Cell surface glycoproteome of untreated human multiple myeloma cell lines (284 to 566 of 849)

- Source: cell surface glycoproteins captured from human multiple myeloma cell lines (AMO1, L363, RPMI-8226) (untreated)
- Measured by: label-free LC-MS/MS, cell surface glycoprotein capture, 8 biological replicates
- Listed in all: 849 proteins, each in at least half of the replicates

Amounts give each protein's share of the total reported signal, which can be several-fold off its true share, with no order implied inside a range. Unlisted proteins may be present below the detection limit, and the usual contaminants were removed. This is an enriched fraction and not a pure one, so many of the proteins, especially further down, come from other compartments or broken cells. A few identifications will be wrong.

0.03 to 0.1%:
- ABCD3 (ATP-binding cassette sub-family D member 3) [P28288]  known location: peroxisome
- ACSL3 (Fatty acid CoA ligase Acsl3) [O95573]  known location: mitochondrion and peroxisome
- ADCY3 (Adenylate cyclase type 3) [O60266]  known location: cell membrane and cytoplasm
- ALG5 (Dolichyl-phosphate beta-glucosyltransferase) [Q9Y673]  known location: endoplasmic reticulum
- AP2B1 (AP-2 complex subunit beta) [P63010]  known location: cell membrane and membrane
- AP2M1 (AP-2 complex subunit mu) [Q96CW1]  known location: cell membrane and membrane
- ATG9A (Autophagy-related protein 9A) [Q7Z3C6]  known location: preautophagosomal structure membrane and cytoplasmic vesicle
- ATP1B1 (Sodium/potassium-transporting ATPase subunit beta-1) [P05026]  known location: cell membrane and apical cell membrane
- CCR1 (C-C chemokine receptor type 1) [P32246]  known location: cell membrane
- CHRM3 (Muscarinic acetylcholine receptor M3) [P20309]  known location: cell membrane and postsynaptic cell membrane
- CLN6 (Ceroid-lipofuscinosis neuronal protein 6) [Q9NWW5]  known location: endoplasmic reticulum
- CPD (Carboxypeptidase D) [O75976]  known location: cell membrane
- DNAJA2 (DnaJ homolog subfamily A member 2) [O60884]  known location: membrane
- ECE1 (Endothelin-converting enzyme 1) [P42892]  known location: cell membrane
- FAR1 (Fatty acyl-CoA reductase 1) [Q8WVX9]  known location: peroxisome
- GOLM1 (Golgi membrane protein 1) [Q8NBJ4]  known location: Golgi
- GPAA1 (GPI-anchor transamidase component GPAA1) [O43292]  known location: endoplasmic reticulum
- INTS1 (Integrator complex subunit 1) [Q8N201]  known location: nucleus
- LDLR (Low-density lipoprotein receptor) [P01130]  known location: cell membrane and membrane
- MCAM (Cell surface glycoprotein MUC18) [P43121]  known location: membrane
- PIGK (GPI-anchor transamidase) [Q92643]  known location: endoplasmic reticulum
- QSOX2 (Sulfhydryl oxidase 2) [Q6ZRP7]  known location: membrane and secreted
- RER1 (Protein RER1) [O15258]  known location: Golgi
- SEC11A (Signal peptidase complex catalytic subunit SEC11A) [P67812]  known location: endoplasmic reticulum
- SLC12A7 (Solute carrier family 12 member 7) [Q9Y666]  known location: cell membrane
- SLTM (SAFB-like transcription modulator) [Q9NWH9]  known location: nucleus
- SURF4 (Surfeit locus protein 4) [O15260]  known location: endoplasmic reticulum and Golgi

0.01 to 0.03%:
- ABCC5 (ATP-binding cassette sub-family C member 5) [O15440]  known location: basolateral cell membrane and Golgi
- ABHD12 (Lysophosphatidylserine lipase ABHD12) [Q8N2K0]  known location: endoplasmic reticulum
- ACP2 (Lysosomal acid phosphatase) [P11117]  known location: lysosome
- ADAM15 (Disintegrin and metalloproteinase domain-containing protein 15) [Q13444]  known location: endomembrane system and cell junction
- AGPAT5 (1-acyl-sn-glycerol-3-phosphate acyltransferase epsilon) [Q9NUQ2]  known location: endoplasmic reticulum and nucleus
- AGRN (Agrin) [O00468]  known location: secreted and extracellular space
- ALG2 (Alpha-1,3/1,6-mannosyltransferase ALG2) [Q9H553]  known location: endoplasmic reticulum
- ANKH (Mineralization regulator ANKH) [Q9HCJ1]  known location: cell membrane
- AP2A1 (AP-2 complex subunit alpha-1) [O95782]  known location: cell membrane and membrane
- AP2S1 (AP-2 complex subunit sigma) [P53680]  known location: cell membrane and membrane
- APOOL (MICOS complex subunit MIC27) [Q6UXV4]  known location: mitochondrion
- APP (Amyloid-beta precursor protein) [P05067]  known location: cell membrane and membrane
- ATP11A (Phospholipid-transporting ATPase IH) [P98196]  known location: cell membrane and early endosome
- ATP2A3 (Sarcoplasmic/endoplasmic reticulum calcium ATPase 3) [Q93084]  known location: nucleus and endoplasmic reticulum
- ATP2B1 (Plasma membrane calcium-transporting ATPase 1) [P20020]  known location: cell membrane and basolateral cell membrane
- ATP5MF (ATP synthase F(0) complex subunit f, mitochondrial) [P56134]  known location: mitochondrion
- ATP5MK (ATP synthase F(0) complex subunit k, mitochondrial) [Q96IX5]  known location: mitochondrion
- ATP6AP1 (V-type proton ATPase subunit S1) [Q15904]  known location: endoplasmic reticulum and cytoplasmic vesicle
- ATXN2L (Ataxin-2-like protein) [Q8WWM7]  known location: membrane and cytoplasm
- B3GAT3 (Galactosylgalactosylxylosylprotein 3-beta-glucuronosyltransferase 3) [O94766]  known location: Golgi
- B4GALT3 (Beta-1,4-galactosyltransferase 3) [O60512]  known location: Golgi
- BCAP31 (B-cell receptor-associated protein 31) [P51572]  known location: endoplasmic reticulum
- BCS1L (Mitochondrial chaperone BCS1) [Q9Y276]  known location: mitochondrion
- BLTP1 (Bridge-like lipid transfer protein family member 1) [Q2LD37]  known location: cell membrane and endoplasmic reticulum
- BMPR2 (Bone morphogenetic protein receptor type-2) [Q13873]  known location: cell membrane
- BTN3A2 (Butyrophilin subfamily 3 member A2) [P78410]  known location: cell membrane
- BTN3A3 (Butyrophilin subfamily 3 member A3) [O00478]  known location: cell membrane
- CCDC51 (Mitochondrial potassium channel) [Q96ER9]  known location: mitochondrion
- CD4 (T-cell surface glycoprotein CD4) [P01730]  known location: cell membrane
- CD63 (CD63 antigen) [P08962]  known location: cell membrane and lysosome
- CDC42 (Cell division control protein 42 homolog) [P60953]  known location: cell membrane and cytoplasm
- CDH17 (Cadherin-17) [Q12864]  known location: cell membrane
- CDS2 (Phosphatidate cytidylyltransferase 2) [O95674]  known location: endoplasmic reticulum
- CNP (2',3'-cyclic-nucleotide 3'-phosphodiesterase) [P09543]  known location: membrane and melanosome
- CNTNAP1 (Contactin-associated protein 1) [P78357]  known location: membrane and cell junction
- CR1 (Complement receptor type 1) [P17927]  known location: membrane
- CXADR (Coxsackievirus and adenovirus receptor) [P78310]  known location: cell membrane and basolateral cell membrane
- CYBC1 (Cytochrome b-245 chaperone 1) [Q9BQA9]  known location: endoplasmic reticulum
- DAD1 (Dolichyl-diphosphooligosaccharide--protein glycosyltransferase subunit DAD1) [P61803]  known location: endoplasmic reticulum
- DCBLD1 (Discoidin, CUB and LCCL domain-containing protein 1) [Q8N8Z6]  known location: membrane
- DCC (Netrin receptor DCC) [P43146]  known location: membrane
- DMD (Dystrophin) [P11532]  known location: cell membrane and sarcolemma
- DPY19L1 (Protein C-mannosyl-transferase DPY19L1) [Q2PZI1]  known location: endoplasmic reticulum
- DSG2 (Desmoglein-2) [Q14126]  known location: cell membrane and cell junction
- EFHD2 (EF-hand domain-containing protein D2) [Q96C19]  known location: membrane raft
- EHD4 (EH domain-containing protein 4) [Q9H223]  known location: early endosome membrane and recycling endosome membrane
- EMC7 (Endoplasmic reticulum membrane protein complex subunit 7) [Q9NPA0]  known location: endoplasmic reticulum
- EPHB2 (Ephrin type-B receptor 2) [P29323]  known location: cell membrane and cell projection
- ERLIN1 (Erlin-1) [O75477]  known location: endoplasmic reticulum
- ERN1 (Serine/threonine-protein kinase/endoribonuclease IRE1) [O75460]  known location: endoplasmic reticulum
- EVI2A (Protein EVI2A) [P22794]  known location: membrane
- FCER2 (Low affinity immunoglobulin epsilon Fc receptor) [P06734]  known location: cell membrane and secreted
- FKBP11 (Peptidyl-prolyl cis-trans isomerase FKBP11) [Q9NYL4]  known location: membrane
- FN1 (Fibronectin) [P02751]  known location: secreted and extracellular space
- GALNT1 (Polypeptide N-acetylgalactosaminyltransferase 1) [Q10472]  known location: Golgi and secreted
- GDAP1 (Ganglioside-induced differentiation-associated protein 1) [Q8TB36]  known location: mitochondrion and cytoplasm
- GLT8D1 (Glycosyltransferase 8 domain-containing protein 1) [Q68CQ7]  known location: membrane
- GPC6 (Glypican-6) [Q9Y625]  known location: cell membrane and secreted
- GPM6A (Neuronal membrane glycoprotein M6-a) [P51674]  known location: cell membrane and cell projection
- GPR89B/GPR89A (Golgi pH regulator B) [P0CG08]  known location: Golgi
- HACD2 (Very-long-chain (3R)-3-hydroxyacyl-CoA dehydratase 2) [Q6Y1H2]  known location: endoplasmic reticulum
- HLA-DPA1 (HLA class II histocompatibility antigen, DP alpha 1 chain) [P20036]  known location: cell membrane and endoplasmic reticulum
- HLA-E (HLA class I histocompatibility antigen, alpha chain E) [P13747]  known location: cell membrane and Golgi
- HS2ST1 (Heparan sulfate 2-O-sulfotransferase 1) [Q7LGA3]  known location: Golgi
- ICAM5 (Intercellular adhesion molecule 5) [Q9UMF0]  known location: membrane
- ICOSLG (ICOS ligand) [O75144]  known location: cell membrane
- IFNAR1 (Interferon alpha/beta receptor 1) [P17181]  known location: cell membrane and late endosome
- IKBIP (Inhibitor of nuclear factor kappa-B kinase-interacting protein) [Q70UQ0]  known location: endoplasmic reticulum
- IL1RAP (Interleukin-1 receptor accessory protein) [Q9NPH3]  known location: cell membrane and secreted
- IL27RA (Interleukin-27 receptor subunit alpha) [Q6UWB1]  known location: membrane
- IL2RG (Cytokine receptor common subunit gamma) [P31785]  known location: cell membrane and cell surface
- ILVBL (2-hydroxyacyl-CoA lyase 2) [A1L0T0]  known location: endoplasmic reticulum
- INTS5 (Integrator complex subunit 5) [Q6P9B9]  known location: nucleus and cytoplasm
- IRAG2 (Inositol 1,4,5-triphosphate receptor associated 2) [Q12912]  known location: cytoplasm and endoplasmic reticulum
- ITCH (E3 ubiquitin-protein ligase Itchy homolog) [Q96J02]  known location: cell membrane and cytoplasm
- ITGA3 (Integrin alpha-3) [P26006]  known location: cell membrane and cell projection
- ITGA6 (Integrin alpha-6) [P23229]  known location: cell membrane
- ITPR3 (Inositol 1,4,5-trisphosphate-gated calcium channel ITPR3) [Q14573]  known location: endoplasmic reticulum and cytoplasmic vesicle
- KCNA2 (Potassium voltage-gated channel subfamily A member 2) [P16389]  known location: cell membrane and membrane
- KDELR1 (ER lumen protein-retaining receptor 1) [P24390]  known location: Golgi and cytoplasmic vesicle
- KIAA2013 (Uncharacterized protein KIAA2013) [Q8IYS2]  known location: membrane
- KTN1 (Kinectin) [Q86UP2]  known location: endoplasmic reticulum
- LCLAT1 (Lysocardiolipin acyltransferase 1) [Q6UWP7]  known location: endoplasmic reticulum
- LETM1 (Mitochondrial proton/calcium exchanger protein) [O95202]  known location: mitochondrion
- LIME1 (Lck-interacting transmembrane adapter 1) [Q9H400]  known location: cell membrane
- LMF2 (Lipase maturation factor 2) [Q9BU23]  known location: endoplasmic reticulum
- LPCAT1 (Lysophosphatidylcholine acyltransferase 1) [Q8NF37]  known location: endoplasmic reticulum and Golgi
- LPCAT3 (Lysophospholipid acyltransferase 5) [Q6P1A2]  known location: endoplasmic reticulum
- LRBA (Lipopolysaccharide-responsive and beige-like anchor protein) [P50851]  known location: cell membrane and endoplasmic reticulum
- LSR (Lipolysis-stimulated lipoprotein receptor) [Q86X29]  known location: cell membrane and cell junction
- M6PR (Cation-dependent mannose-6-phosphate receptor) [P20645]  known location: lysosome
- MAN1A1 (Mannosyl-oligosaccharide 1,2-alpha-mannosidase IA) [P33908]  known location: Golgi
- MAN1B1 (Endoplasmic reticulum mannosyl-oligosaccharide 1,2-alpha-mannosidase) [Q9UKM7]  known location: endoplasmic reticulum
- MBOAT7 (Membrane-bound acylglycerophosphatidylinositol O-acyltransferase MBOAT7) [Q96N66]  known location: endoplasmic reticulum
- MELTF (Melanotransferrin) [P08582]  known location: cell membrane
- MGAT2 (Alpha-1,6-mannosyl-glycoprotein 2-beta-N-acetylglucosaminyltransferase) [Q10469]  known location: Golgi
- MGST1 (Microsomal glutathione S-transferase 1) [P10620]  known location: endoplasmic reticulum and mitochondrion
- MGST3 (Glutathione S-transferase 3, mitochondrial) [O14880]  known location: mitochondrion
- MIA3 (Transport and Golgi organization protein 1 homolog) [Q5JRA6]  known location: endoplasmic reticulum
- MLEC (Malectin) [Q14165]  known location: endoplasmic reticulum
- MT-ND4 (NADH-ubiquinone oxidoreductase chain 4) [P03905]  known location: mitochondrion
- MT-ND5 (NADH-ubiquinone oxidoreductase chain 5) [P03915]  known location: mitochondrion
- MTDH (Protein LYRIC) [Q86UE4]  known location: endoplasmic reticulum and nucleus
- MTX1 (Metaxin-1) [Q13505]  known location: membrane and mitochondrion
- MYCBP2 (E3 ubiquitin-protein ligase MYCBP2) [O75592]  known location: nucleus and cell projection
- MYO1G (Unconventional myosin-Ig) [B0I1T2]  known location: cell membrane and cell projection
- NCAM2 (Neural cell adhesion molecule 2) [O15394]  known location: cell membrane
- NCEH1 (Neutral cholesterol ester hydrolase 1) [Q6PIU2]  known location: cell membrane and microsome
- NCKAP1L (Nck-associated protein 1-like) [P55160]  known location: cell membrane and cytoplasm
- NCR3LG1 (Natural cytotoxicity triggering receptor 3 ligand 1) [Q68D85]  known location: cell membrane
- NDC1 (Nucleoporin NDC1) [Q9BTX1]  known location: nucleus and nuclear pore complex
- NDUFB11 (NADH dehydrogenase [ubiquinone] 1 beta subcomplex subunit 11, mitochondrial) [Q9NX14]  known location: mitochondrion
- NDUFB5 (NADH dehydrogenase [ubiquinone] 1 beta subcomplex subunit 5, mitochondrial) [O43674]  known location: mitochondrion
- NDUFB8 (NADH dehydrogenase [ubiquinone] 1 beta subcomplex subunit 8, mitochondrial) [O95169]  known location: mitochondrion
- NOTCH2 (Neurogenic locus notch homolog protein 2) [Q04721]  known location: cell membrane and nucleus
- NPC1 (NPC intracellular cholesterol transporter 1) [O15118]  known location: late endosome membrane and lysosome
- NRAS/HRAS (GTPase NRas) [P01111]  known location: cell membrane and Golgi
- NRCAM (Neuronal cell adhesion molecule) [Q92823]  known location: cell membrane and cell projection
- ORAI1 (Calcium release-activated calcium channel protein 1) [Q96D31]  known location: cell membrane and basolateral cell membrane
- OSBPL8 (Oxysterol-binding protein-related protein 8) [Q9BZF1]  known location: endoplasmic reticulum and nucleus
- OXA1L (Mitochondrial inner membrane protein OXA1L) [Q15070]  known location: mitochondrion
- P2RY8 (S-geranylgeranyl-glutathione receptor P2RY8) [Q86VZ1]  known location: cell membrane
- PACC1 (Proton-activated chloride channel) [Q9H813]  known location: cell membrane
- PDCD6 (Programmed cell death protein 6) [O75340]  known location: endoplasmic reticulum and cytoplasmic vesicle
- PGRMC2 (Membrane-associated progesterone receptor component 2) [O15173]  known location: membrane and nucleus
- PIGS (GPI-anchor transamidase component PIGS) [Q96S52]  known location: endoplasmic reticulum
- PIP5K1A (Phosphatidylinositol 4-phosphate 5-kinase type-1 alpha) [Q99755]  known location: cell membrane and cytoplasm
- PLXND1 (Plexin-D1) [Q9Y4D7]  known location: cell membrane and cell projection
- PNPLA6 (Patatin-like phospholipase domain-containing protein 6) [Q8IY17]  known location: endoplasmic reticulum
- POM121 (Nuclear envelope pore membrane protein POM 121) [Q96HA1]  known location: nucleus and nuclear pore complex
- POR (NADPH--cytochrome P450 reductase) [P16435]  known location: endoplasmic reticulum
- PREB (Guanine nucleotide-exchange factor SEC12) [Q9HCU5]  known location: endoplasmic reticulum and nucleus
- PRKD2 (Serine/threonine-protein kinase D2) [Q9BZL6]  known location: cytoplasm and cell membrane
- PRNP (Major prion protein) [P04156]  known location: cell membrane and Golgi
- PTPRJ (Receptor-type tyrosine-protein phosphatase eta) [Q12913]  known location: cell membrane and cell projection
- PTPRS (Receptor-type tyrosine-protein phosphatase S) [Q13332]  known location: cell membrane and cell projection
- PVR (Poliovirus receptor) [P15151]  known location: cell membrane and secreted
- RAB18 (Ras-related protein Rab-18) [Q9NP72]  known location: endoplasmic reticulum and Golgi
- RAB2B (Ras-related protein Rab-2B) [Q8WUD1]  known location: cell membrane and endoplasmic reticulum
- RAB33A (Ras-related protein Rab-33A) [Q14088]  known location: cell membrane
- RAB35 (Ras-related protein Rab-35) [Q15286]  known location: cell membrane and membrane
- RAB5C (Ras-related protein Rab-5C) [P51148]  known location: cell membrane and early endosome membrane
- RAB8A (Ras-related protein Rab-8A) [P61006]  known location: cell membrane and Golgi
- RDH11 (Retinol dehydrogenase 11) [Q8TC12]  known location: endoplasmic reticulum
- RFT1 (Man(5)GlcNAc(2)-PP-dolichol translocation protein RFT1) [Q96AA3]  known location: endoplasmic reticulum
- RFTN1 (Raftlin) [Q14699]  known location: cell membrane and cytoplasm
- RHEB (GTP-binding protein Rheb) [Q15382]  known location: endomembrane system and lysosome
- RHOG (Rho-related GTP-binding protein RhoG) [P84095]  known location: cell membrane
- RHOT2 (Mitochondrial Rho GTPase 2) [Q8IXI1]  known location: mitochondrion
- RNF149 (E3 ubiquitin-protein ligase RNF149) [Q8NC42]  known location: membrane
- RUSF1 (RUS family member 1) [Q96GQ5]  known location: membrane
- SACM1L (Phosphatidylinositol-3-phosphatase SAC1) [Q9NTJ5]  known location: endoplasmic reticulum and Golgi
- SCD (Stearoyl-CoA desaturase) [O00767]  known location: endoplasmic reticulum
- SCRIB (Protein scribble homolog) [Q14160]  known location: cell membrane and cell junction
- SEC11C (Signal peptidase complex catalytic subunit SEC11C) [Q9BY50]  known location: endoplasmic reticulum
- SEC22B (Vesicle-trafficking protein SEC22b) [O75396]  known location: endoplasmic reticulum and Golgi
- SEC61B (Protein transport protein Sec61 subunit beta) [P60468]  known location: endoplasmic reticulum
- SEMA4B (Semaphorin-4B) [Q9NPR2]  known location: membrane
- SFXN4 (Sideroflexin-4) [Q6P4A7]  known location: mitochondrion
- SIRPA (Tyrosine-protein phosphatase non-receptor type substrate 1) [P78324]  known location: membrane
- SLC12A4 (Solute carrier family 12 member 4) [Q9UP95]  known location: cell membrane
- SLC12A6 (Solute carrier family 12 member 6) [Q9UHW9]  known location: cell membrane and basolateral cell membrane
- SLC16A3 (Monocarboxylate transporter 4) [O15427]  known location: cell membrane and basolateral cell membrane
- SLC19A2 (Thiamine transporter 1) [O60779]  known location: cell membrane
- SLC1A3 (Excitatory amino acid transporter 1) [P43003]  known location: cell membrane
- SLC20A1 (Sodium-dependent phosphate transporter 1) [Q8WUM9]  known location: cell membrane
- SLC20A2 (Sodium-dependent phosphate transporter 2) [Q08357]  known location: cell membrane and apical cell membrane
- SLC25A15 (Mitochondrial ornithine transporter 1) [Q9Y619]  known location: mitochondrion
- SLC25A19 (Mitochondrial thiamine pyrophosphate carrier) [Q9HC21]  known location: mitochondrion
- SLC25A24 (Mitochondrial adenyl nucleotide antiporter SLC25A24) [Q6NUK1]  known location: mitochondrion
- SLC25A40 (Mitochondrial glutathione transporter SLC25A40) [Q8TBP6]  known location: mitochondrion
- SLC26A2 (Sulfate transporter) [P50443]  known location: cell membrane and apical cell membrane
- SLC29A2 (Equilibrative nucleoside transporter 2) [Q14542]  known location: apical cell membrane and basolateral cell membrane
- SLC30A7 (Zinc transporter 7) [Q8NEW0]  known location: Golgi and cytoplasmic vesicle
- SLC31A1 (High affinity copper uptake protein 1) [O15431]  known location: cell membrane and early endosome membrane
- SLC33A1 (Acetyl-coenzyme A transporter 1) [O00400]  known location: endoplasmic reticulum
- SLC35E1 (Solute carrier family 35 member E1) [Q96K37]  known location: membrane
- SLC37A4 (Glucose-6-phosphate exchanger SLC37A4) [O43826]  known location: endoplasmic reticulum
- SLC52A2 (Solute carrier family 52, riboflavin transporter, member 2) [Q9HAB3]  known location: cell membrane
- SMPD4 (Sphingomyelin phosphodiesterase 4) [Q9NXE4]  known location: endoplasmic reticulum and Golgi
- SPCS1 (Signal peptidase complex subunit 1) [Q9Y6A9]  known location: endoplasmic reticulum
- SPTLC1 (Serine palmitoyltransferase 1) [O15269]  known location: endoplasmic reticulum
- STEAP3 (Metalloreductase STEAP3) [Q658P3]  known location: endosome membrane
- SUN1 (SUN domain-containing protein 1) [O94901]  known location: nucleus
- SUN2 (SUN domain-containing protein 2) [Q9UH99]  known location: nucleus and endosome membrane
- SYNE3 (Nesprin-3) [Q6ZMZ3]  known location: nucleus and rough endoplasmic reticulum
- SYPL1 (Synaptophysin-like protein 1) [Q16563]  known location: cytoplasmic vesicle membrane and melanosome
- TAPBP (Tapasin) [O15533]  known location: endoplasmic reticulum
- TCIRG1 (V-type proton ATPase 116 kDa subunit a 3) [Q13488]  known location: membrane
- TENM3 (Teneurin-3) [Q9P273]  known location: cell membrane and cell projection
- TGOLN2 (Trans-Golgi network integral membrane protein 2) [O43493]  known location: cell membrane and Golgi
- TIMM23/TIMM23B (Mitochondrial import inner membrane translocase subunit Tim23) [O14925]  known location: mitochondrion
- TIMM29 (Mitochondrial import inner membrane translocase subunit Tim29) [Q9BSF4]  known location: mitochondrion
- TIMMDC1 (Complex I assembly factor TIMMDC1, mitochondrial) [Q9NPL8]  known location: mitochondrion
- TLR7 (Toll-like receptor 7) [Q9NYK1]  known location: endoplasmic reticulum and endosome
- TM9SF1 (Transmembrane 9 superfamily member 1) [O15321]  known location: lysosome and cytoplasmic vesicle
- TM9SF2 (Transmembrane 9 superfamily member 2) [Q99805]  known location: endosome membrane and Golgi
- TM9SF4 (Transmembrane 9 superfamily member 4) [Q92544]  known location: membrane and Golgi
- TMCO1 (Calcium load-activated calcium channel) [Q9UM00]  known location: endoplasmic reticulum and Golgi
- TMED2 (Transmembrane emp24 domain-containing protein 2) [Q15363]  known location: cytoplasmic vesicle membrane and cytoplasmic vesicle
- TMEM161A (Transmembrane protein 161A) [Q9NX61]  known location: membrane
- TMEM214 (Transmembrane protein 214) [Q6NUQ4]  known location: endoplasmic reticulum
- TMEM43 (Transmembrane protein 43) [Q9BTV4]  known location: endoplasmic reticulum and nucleus
- TMEM63A (Mechanosensitive cation channel TMEM63A) [O94886]  known location: lysosome and early endosome membrane
- TMEM97 (Sigma intracellular receptor 2) [Q5BJF2]  known location: rough endoplasmic reticulum membrane and nucleus
- TMX1 (Thioredoxin-related transmembrane protein 1) [Q9H3N1]  known location: endoplasmic reticulum and mitochondrion
- TMX3 (Protein disulfide-isomerase TMX3) [Q96JJ7]  known location: endoplasmic reticulum
- TMX4 (Thioredoxin-related transmembrane protein 4) [Q9H1E5]  known location: nucleus and endoplasmic reticulum
- TNFRSF17 (Tumor necrosis factor receptor superfamily member 17) [Q02223]  known location: cell membrane and endomembrane system
- TNFRSF8 (Tumor necrosis factor receptor superfamily member 8) [P28908]  known location: cell membrane and cytoplasm
- TNK2 (Activated CDC42 kinase 1) [Q07912]  known location: cell membrane and nucleus
- TOMM22 (Mitochondrial import receptor subunit TOM22 homolog) [Q9NS69]  known location: mitochondrion
- TRPM7 (Transient receptor potential cation channel subfamily M member 7) [Q96QT4]  known location: cell membrane and cytoplasmic vesicle membrane
- TSPO (Translocator protein) [P30536]  known location: mitochondrion
- TXNDC11 (Thioredoxin domain-containing protein 11) [Q6PKC3]  known location: endoplasmic reticulum
- UBIAD1 (UbiA prenyltransferase domain-containing protein 1) [Q9Y5Z9]  known location: endoplasmic reticulum and Golgi
- VAPA (Vesicle-associated membrane protein-associated protein A) [Q9P0L0]  known location: endoplasmic reticulum and cell membrane
- VCAM1 (Vascular cell adhesion protein 1) [P19320]  known location: cell membrane and secreted
- YIF1A (Protein YIF1A) [O95070]  known location: endoplasmic reticulum and Golgi
- YME1L1 (ATP-dependent zinc metalloprotease YME1L1) [Q96TA2]  known location: mitochondrion
- ZMPSTE24 (CAAX prenyl protease 1 homolog) [O75844]  known location: endoplasmic reticulum and nucleus

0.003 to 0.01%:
- ADCY6 (Adenylate cyclase type 6) [O43306]  known location: cell membrane and cell projection
- ALG9 (Alpha-1,2-mannosyltransferase ALG9) [Q9H6U8]  known location: endoplasmic reticulum
- ATP2C1 (Calcium-transporting ATPase type 2C member 1) [P98194]  known location: Golgi
- ATP6V0A2 (V-type proton ATPase 116 kDa subunit a 2) [Q9Y487]  known location: cell membrane and endosome membrane
- ATP8B2 (Phospholipid-transporting ATPase ID) [P98198]  known location: cell membrane and endoplasmic reticulum
- CDIPT (CDP-diacylglycerol--inositol 3-phosphatidyltransferase) [O14735]  known location: endoplasmic reticulum and cell membrane
- CISD2 (CDGSH iron-sulfur domain-containing protein 2) [Q8N5K1]  known location: endoplasmic reticulum and mitochondrion
- CLCC1 (Chloride channel CLIC-like protein 1) [Q96S66]  known location: endoplasmic reticulum
- DCXR (L-xylulose reductase) [Q7Z4W1]  known location: membrane
- EFR3A (Protein EFR3 homolog A) [Q14156]  known location: cell membrane and cytoplasm
- FADS1 (Acyl-CoA (8-3)-desaturase) [O60427]  known location: endoplasmic reticulum and mitochondrion
- GAPVD1 (GTPase-activating protein and VPS9 domain-containing protein 1) [Q14C86]  known location: membrane and endosome
- HSD17B7 (3-keto-steroid reductase/17-beta-hydroxysteroid dehydrogenase 7) [P56937]  known location: endoplasmic reticulum
- IL17RA (Interleukin-17 receptor A) [Q96F46]  known location: cell membrane and secreted
- MAN1A2 (Mannosyl-oligosaccharide 1,2-alpha-mannosidase IB) [O60476]  known location: Golgi
- MCU (Calcium uniporter protein, mitochondrial) [Q8NE86]  known location: mitochondrion
- MFN2 (Mitofusin-2) [O95140]  known location: mitochondrion
- MTFP1 (Mitochondrial fission process protein 1) [Q9UDX5]  known location: mitochondrion
- NDUFB3 (NADH dehydrogenase [ubiquinone] 1 beta subcomplex subunit 3) [O43676]  known location: mitochondrion
- NEPRO (Nucleolus and neural progenitor protein) [Q6NW34]  known location: nucleus and nucleolus
- NOB1 (RNA-binding protein NOB1) [Q9ULX3]  known location: nucleus
- NOC4L (Nucleolar complex protein 4 homolog) [Q9BVI4]  known location: nucleus and nucleolus
- PEX11B (Peroxisomal membrane protein 11B) [O96011]  known location: peroxisome
- RTN4RL2 (Reticulon-4 receptor-like 2) [Q86UN3]  known location: cell membrane and membrane raft
- SCAMP2 (Secretory carrier-associated membrane protein 2) [O15127]  known location: Golgi and recycling endosome membrane
- SEMA4D (Semaphorin-4D) [Q92854]  known location: cell membrane
- SLC9A6 (Sodium/hydrogen exchanger 6) [Q92581]  known location: endosome membrane and recycling endosome membrane
- SLC9A9 (Sodium/hydrogen exchanger 9) [Q8IVB4]  known location: late endosome membrane and early endosome membrane
- SLCO4A1 (Solute carrier organic anion transporter family member 4A1) [Q96BD0]  known location: cell membrane
- ST3GAL1 (CMP-N-acetylneuraminate-beta-galactosamide-alpha-2,3-sialyltransferase 1) [Q11201]  known location: Golgi and secreted
- STIM1 (Stromal interaction molecule 1) [Q13586]  known location: cell membrane and endoplasmic reticulum
- TIMM21 (Mitochondrial import inner membrane translocase subunit Tim21) [Q9BVV7]  known location: mitochondrion
- TMEM205 (Transmembrane protein 205) [Q6UW68]  known location: membrane
- TMEM209 (Transmembrane protein 209) [Q96SK2]  known location: membrane and nucleus
- TOR1AIP2 (Torsin-1A-interacting protein 2) [Q8NFQ8]  known location: endoplasmic reticulum and nucleus